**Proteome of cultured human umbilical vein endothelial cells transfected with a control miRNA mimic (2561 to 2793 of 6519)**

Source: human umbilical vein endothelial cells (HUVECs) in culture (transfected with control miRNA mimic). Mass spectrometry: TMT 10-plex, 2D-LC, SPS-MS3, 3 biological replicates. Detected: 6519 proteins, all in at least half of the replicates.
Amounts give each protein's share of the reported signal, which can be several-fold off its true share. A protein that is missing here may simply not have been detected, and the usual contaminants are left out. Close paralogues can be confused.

Rank,Gene,Description,Abundance (ppm)
2561,ECHDC1,Ethylmalonyl-CoA decarboxylase,42
2562,COX17,Cytochrome c oxidase copper chaperone,42
2563,SLC16A1,Monocarboxylate transporter 1,42
2564,MAIP1,"m-AAA protease-interacting protein 1, mitochondrial",42
2565,EMC2,ER membrane protein complex subunit 2,41
2566,GSDME,Gasdermin-E,41
2567,WFS1,Wolframin,41
2568,NOVA2,RNA-binding protein Nova-2,41
2569,UPF2,Regulator of nonsense transcripts 2,41
2570,GLIPR2,Golgi-associated plant pathogenesis-related protein 1,41
2571,PRPSAP2,Phosphoribosyl pyrophosphate synthase-associated protein 2,41
2572,CIAO2B,Cytosolic iron-sulfur assembly component 2B,41
2573,MRPL57,Large ribosomal subunit protein mL63,41
2574,TGFB1I1,Transforming growth factor beta-1-induced transcript 1 protein,41
2575,UBE3A,Ubiquitin-protein ligase E3A,41
2576,P3H4,Endoplasmic reticulum protein SC65,41
2577,TRA2A,Transformer-2 protein homolog alpha,41
2578,SYNJ2,Synaptojanin-2,41
2579,RNPS1,RNA-binding protein with serine-rich domain 1,41
2580,MT-ATP6,ATP synthase F(0) complex subunit a,41
2581,MRPS15,Small ribosomal subunit protein uS15m,41
2582,FMNL3,Formin-like protein 3,41
2583,MMP2,72 kDa type IV collagenase,41
2584,TSSC4,U5 small nuclear ribonucleoprotein TSSC4,41
2585,INPP1,Inositol polyphosphate 1-phosphatase,41
2586,WDR6,tRNA (34-2'-O)-methyltransferase regulator WDR6,41
2587,FNBP1,Formin-binding protein 1,41
2588,USP39,Ubiquitin carboxyl-terminal hydrolase 39,41
2589,OS9,Protein OS-9,41
2590,AGFG1,Arf-GAP domain and FG repeat-containing protein 1,41
2591,ASAP1,"Arf-GAP with SH3 domain, ANK repeat and PH domain-containing protein 1",40
2592,PHPT1,14 kDa phosphohistidine phosphatase,40
2593,COA7,Cytochrome c oxidase assembly factor 7,40
2594,TRNT1,"CCA tRNA nucleotidyltransferase 1, mitochondrial",40
2595,SEC23B,Protein transport protein Sec23B,40
2596,TUBGCP2,Gamma-tubulin complex component 2,40
2597,COG7,Conserved oligomeric Golgi complex subunit 7,40
2598,GXYLT1,Glucoside xylosyltransferase 1,40
2599,MAD1L1,Mitotic spindle assembly checkpoint protein MAD1,40
2600,SNX4,Sorting nexin-4,40
2601,TOLLIP,Toll-interacting protein,40
2602,PURA,Transcriptional activator protein Pur-alpha,40
2603,EEF2K,Eukaryotic elongation factor 2 kinase,40
2604,GTF3C1,General transcription factor 3C polypeptide 1,40
2605,LSM2,U6 snRNA-associated Sm-like protein LSm2,40
2606,PIEZO1,Piezo-type mechanosensitive ion channel component 1,40
2607,MRPS17,Small ribosomal subunit protein uS17m,40
2608,BAG2,BAG family molecular chaperone regulator 2,40
2609,CMSS1,Protein CMSS1,40
2610,MTA1,Metastasis-associated protein MTA1,40
2611,MRPL48,Large ribosomal subunit protein mL48,40
2612,RRP15,RRP15-like protein,40
2613,ITCH,E3 ubiquitin-protein ligase Itchy homolog,40
2614,ARFGAP3,ADP-ribosylation factor GTPase-activating protein 3,40
2615,ARMC9,LisH domain-containing protein ARMC9,40
2616,MFN2,Mitofusin-2,40
2617,KDM1A,Lysine-specific histone demethylase 1A,40
2618,ABR,Active breakpoint cluster region-related protein,40
2619,SDF2,Stromal cell-derived factor 2,40
2620,HMCN1,Hemicentin-1,40
2621,DBT,"Lipoamide acyltransferase component of branched-chain alpha-keto acid dehydrogenase complex, mitochondrial",40
2622,ITSN2,Intersectin-2,40
2623,RHOC,Rho-related GTP-binding protein RhoC,40
2624,RFK,Riboflavin kinase,39
2625,ALAD,Delta-aminolevulinic acid dehydratase,39
2626,SMARCAD1,SWI/SNF-related matrix-associated actin-dependent regulator of chromatin subfamily A containing DEAD/H box 1,39
2627,ZZEF1,Zinc finger ZZ-type and EF-hand domain-containing protein 1,39
2628,PEX14,Peroxisomal membrane protein PEX14,39
2629,NEDD4,E3 ubiquitin-protein ligase NEDD4,39
2630,PRMT3,Protein arginine N-methyltransferase 3,39
2631,RABL6,Rab-like protein 6,39
2632,BPHL,Serine hydrolase BPHL,39
2633,ZNF614,Zinc finger protein 614,39
2634,HDHD2,Haloacid dehalogenase-like hydrolase domain-containing protein 2,39
2635,COX6A1,"Cytochrome c oxidase subunit 6A1, mitochondrial",39
2636,NID1,Nidogen-1,39
2637,EML3,Echinoderm microtubule-associated protein-like 3,39
2638,FAM91A1,Protein FAM91A1,39
2639,HSPA14,Heat shock 70 kDa protein 14,39
2640,PRKACB,cAMP-dependent protein kinase catalytic subunit beta,39
2641,GTF3C4,General transcription factor 3C polypeptide 4,39
2642,DHCR7,7-dehydrocholesterol reductase,39
2643,GCC2,GRIP and coiled-coil domain-containing protein 2,39
2644,NME2,Nucleoside diphosphate kinase B,39
2645,SRPK2,SRSF protein kinase 2,39
2646,CLNS1A,Methylosome subunit pICln,39
2647,NDUFS5,NADH dehydrogenase [ubiquinone] iron-sulfur protein 5,39
2648,TBC1D5,TBC1 domain family member 5,39
2649,DDX54,ATP-dependent RNA helicase DDX54,39
2650,NUP37,Nucleoporin Nup37,39
2651,RAB11FIP5,Rab11 family-interacting protein 5,39
2652,NFIC,Nuclear factor 1 C-type,39
2653,KLC2,Kinesin light chain 2,39
2654,LEMD2,LEM domain-containing protein 2,39
2655,FKBP8,Peptidyl-prolyl cis-trans isomerase FKBP8,39
2656,ADAM15,Disintegrin and metalloproteinase domain-containing protein 15,38
2657,MRPS23,Small ribosomal subunit protein mS23,38
2658,MFAP1,Microfibrillar-associated protein 1,38
2659,AHCTF1,Protein ELYS,38
2660,TRIM5,Tripartite motif-containing protein 5,38
2661,SREK1,Splicing regulatory glutamine/lysine-rich protein 1,38
2662,GFPT2,Glutamine--fructose-6-phosphate aminotransferase [isomerizing] 2,38
2663,TANK,TRAF family member-associated NF-kappa-B activator,38
2664,ATAD1,Outer mitochondrial transmembrane helix translocase,38
2665,ACYP1,Acylphosphatase-1,38
2666,CLPTM1,Putative lipid scramblase CLPTM1,38
2667,TATDN1,Deoxyribonuclease TATDN1,38
2668,SHPK,Sedoheptulokinase,38
2669,ARHGEF28,Rho guanine nucleotide exchange factor 28,38
2670,BCS1L,Mitochondrial chaperone BCS1,38
2671,AGL,Glycogen debranching enzyme,38
2672,RHOA,Transforming protein RhoA,38
2673,SIN3A,Paired amphipathic helix protein Sin3a,38
2674,LTBP1,Latent-transforming growth factor beta-binding protein 1,38
2675,CTBP2,C-terminal-binding protein 2,38
2676,FGD5,"FYVE, RhoGEF and PH domain-containing protein 5",38
2677,AAMP,Angio-associated migratory cell protein,38
2678,RBMS2,"RNA-binding motif, single-stranded-interacting protein 2",38
2679,HECTD3,E3 ubiquitin-protein ligase HECTD3,38
2680,PSMG2,Proteasome assembly chaperone 2,38
2681,DPH5,Diphthine methyl ester synthase,38
2682,ISYNA1,Inositol-3-phosphate synthase 1,38
2683,PPP4R2,Serine/threonine-protein phosphatase 4 regulatory subunit 2,38
2684,HSPBP1,Hsp70-binding protein 1,38
2685,SAP30BP,SAP30-binding protein,38
2686,SLC9A1,Sodium/hydrogen exchanger 1,38
2687,CLASP2,CLIP-associating protein 2,38
2688,OGFOD1,Prolyl 3-hydroxylase OGFOD1,38
2689,NOL11,Nucleolar protein 11,38
2690,STAU2,Double-stranded RNA-binding protein Staufen homolog 2,37
2691,MTMR6,"Phosphatidylinositol-3,5-bisphosphate 3-phosphatase MTMR6",37
2692,SYDE2,Rho GTPase-activating protein SYDE2,37
2693,SSR4,Translocon-associated protein subunit delta,37
2694,JMJD6,Bifunctional arginine demethylase and lysyl-hydroxylase JMJD6,37
2695,NDUFA7,NADH dehydrogenase [ubiquinone] 1 alpha subcomplex subunit 7,37
2696,FCGRT,IgG receptor FcRn large subunit p51,37
2697,MRPL16,Large ribosomal subunit protein uL16m,37
2698,TMF1,TATA element modulatory factor,37
2699,TRAPPC8,Trafficking protein particle complex subunit 8,37
2700,CDC27,Cell division cycle protein 27 homolog,37
2701,GMFB,Glia maturation factor beta,37
2702,XAB2,Pre-mRNA-splicing factor SYF1,37
2703,MSTO1,Protein misato homolog 1,37
2704,LAS1L,Ribosomal biogenesis protein LAS1L,37
2705,EMG1,Ribosomal RNA small subunit methyltransferase NEP1,37
2706,KGD4,Alpha-ketoglutarate dehydrogenase component 4,37
2707,TMEM205,Transmembrane protein 205,37
2708,CD82,CD82 antigen,37
2709,HTATSF1,17S U2 SnRNP complex component HTATSF1,37
2710,COG1,Conserved oligomeric Golgi complex subunit 1,37
2711,SCRIB,Protein scribble homolog,37
2712,NDUFB9,NADH dehydrogenase [ubiquinone] 1 beta subcomplex subunit 9,37
2713,ZC3HC1,Zinc finger C3HC-type protein 1,37
2714,PEX11B,Peroxisomal membrane protein 11B,37
2715,STK38,Serine/threonine-protein kinase 38,37
2716,STAM2,Signal transducing adapter molecule 2,37
2717,ATP5ME,"ATP synthase F(0) complex subunit e, mitochondrial",37
2718,SCPEP1,Retinoid-inducible serine carboxypeptidase,37
2719,SMG8,Nonsense-mediated mRNA decay factor SMG8,37
2720,ATRX,Transcriptional regulator ATRX,37
2721,GM2A,Ganglioside GM2 activator,37
2722,UBQLN2,Ubiquilin-2,37
2723,AGRN,Agrin,36
2724,SLC44A2,Choline transporter-like protein 2,36
2725,A1BG,Alpha-1B-glycoprotein,36
2726,FCHO2,F-BAR domain only protein 2,36
2727,BRK1,Protein BRICK1,36
2728,USP8,Ubiquitin carboxyl-terminal hydrolase 8,36
2729,ERGIC1,Endoplasmic reticulum-Golgi intermediate compartment protein 1,36
2730,METTL3,N(6)-adenosine-methyltransferase catalytic subunit METTL3,36
2731,TNIK,TRAF2 and NCK-interacting protein kinase,36
2732,NUDT4,Diphosphoinositol polyphosphate phosphohydrolase 2,36
2733,ETHE1,"Persulfide dioxygenase ETHE1, mitochondrial",36
2734,BPIFB3,BPI fold-containing family B member 3,36
2735,BAG5,BAG family molecular chaperone regulator 5,36
2736,CSGALNACT1,Chondroitin sulfate N-acetylgalactosaminyltransferase 1,36
2737,PPIL4,Peptidyl-prolyl cis-trans isomerase-like 4,36
2738,CDC42BPA,Serine/threonine-protein kinase MRCK alpha,36
2739,RAB8B,Ras-related protein Rab-8B,36
2740,RBM10,RNA-binding protein 10,36
2741,TXN2,"Thioredoxin, mitochondrial",36
2742,ATP2C1,Calcium-transporting ATPase type 2C member 1,36
2743,PTK7,Inactive tyrosine-protein kinase 7,36
2744,PALS2,Protein PALS2,36
2745,SELENON,Selenoprotein N,36
2746,CAMK2D,Calcium/calmodulin-dependent protein kinase type II subunit delta,36
2747,NFU1,"NFU1 iron-sulfur cluster scaffold homolog, mitochondrial",36
2748,GOSR2,Golgi SNAP receptor complex member 2,36
2749,PPP1R12C,Protein phosphatase 1 regulatory subunit 12C,36
2750,NDRG4,Protein NDRG4,36
2751,UTP3,Something about silencing protein 10,36
2752,LARP7,La-related protein 7,36
2753,WDR5,WD repeat-containing protein 5,36
2754,WASHC2A,WASH complex subunit 2A,36
2755,YTHDF3,YTH domain-containing family protein 3,36
2756,AHCYL1,S-adenosylhomocysteine hydrolase-like protein 1,35
2757,DNAJC1,DnaJ homolog subfamily C member 1,35
2758,COL5A2,Collagen alpha-2(V) chain,35
2759,MRRF,"Ribosome-recycling factor, mitochondrial",35
2760,LPCAT1,Lysophosphatidylcholine acyltransferase 1,35
2761,MDN1,Midasin,35
2762,RNF40,E3 ubiquitin-protein ligase BRE1B,35
2763,TMA16,Translation machinery-associated protein 16,35
2764,ETFDH,"Electron transfer flavoprotein-ubiquinone oxidoreductase, mitochondrial",35
2765,TSPAN14,Tetraspanin-14,35
2766,TBC1D10B,TBC1 domain family member 10B,35
2767,IMP3,U3 small nucleolar ribonucleoprotein protein IMP3,35
2768,MEPCE,7SK snRNA methylphosphate capping enzyme,35
2769,SHTN1,Shootin-1,35
2770,SUMF1,Formylglycine-generating enzyme,35
2771,ERMP1,Endoplasmic reticulum metallopeptidase 1,35
2772,FADD,FAS-associated death domain protein,35
2773,AGPAT5,1-acyl-sn-glycerol-3-phosphate acyltransferase epsilon,35
2774,ASCC1,Activating signal cointegrator 1 complex subunit 1,35
2775,MAOA,Amine oxidase [flavin-containing] A,35
2776,CRAT,Carnitine O-acetyltransferase,35
2777,NELFCD,Negative elongation factor C/D,35
2778,MAK16,Protein MAK16 homolog,35
2779,ANKLE2,Ankyrin repeat and LEM domain-containing protein 2,35
2780,C19orf53,Leydig cell tumor 10 kDa protein homolog,35
2781,XRCC1,DNA repair protein XRCC1,35
2782,IFT25,Intraflagellar transport protein 25 homolog,35
2783,PPIL3,Peptidyl-prolyl cis-trans isomerase-like 3,35
2784,MECP2,Methyl-CpG-binding protein 2,35
2785,DNAJC19,Mitochondrial import inner membrane translocase subunit TIM14,35
2786,LPXN,Leupaxin,35
2787,UBA5,Ubiquitin-like modifier-activating enzyme 5,35
2788,NTMT1,N-terminal Xaa-Pro-Lys N-methyltransferase 1,35
2789,LAMB2,Laminin subunit beta-2,35
2790,GPR107,Protein GPR107,34
2791,SORD,Sorbitol dehydrogenase,34
2792,CEP43,Centrosomal protein 43,34
2793,PRPS2,Ribose-phosphate pyrophosphokinase 2,34